Small molecules in southern white rhinoceros feces by LC-MS/MS

Feces were collected from southern white rhinoceroses held in zoological park settings. They were extracted with methanol and analysed by reversed-phase liquid chromatography with tandem mass spectrometry in positive ion mode. Compounds were named by matching their fragment spectra to reference libraries, so the list covers only what could be matched and is not a full inventory of the feces.

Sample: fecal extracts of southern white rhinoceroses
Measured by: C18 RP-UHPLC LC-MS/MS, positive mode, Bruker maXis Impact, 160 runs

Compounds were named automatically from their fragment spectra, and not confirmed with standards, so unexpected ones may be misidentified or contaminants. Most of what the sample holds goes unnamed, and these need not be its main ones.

compound,runs found in
Phenylalanine,130/160
Kynurenic acid,113/160
Tryptophan,74/160
Tyrosine,64/160
Loliolide,61/160
Trihydroxycholestanoic acid,58/160
Equol,26/160
Riboflavin,24/160
Adenine,20/160
Glutamic acid,15/160
Xanthurenic acid,13/160
N6-Succinyladenosine,11/160
Quinaldic acid,9/160

Several tryptophan breakdown products appear together: kynurenic, xanthurenic and quinaldic acids, along with tryptophan itself. Some compounds likely trace back to the plant diet, such as loliolide, which forms when carotenoids break down. Equol is not made by the animal; gut bacteria produce it from isoflavones found in legume feeds.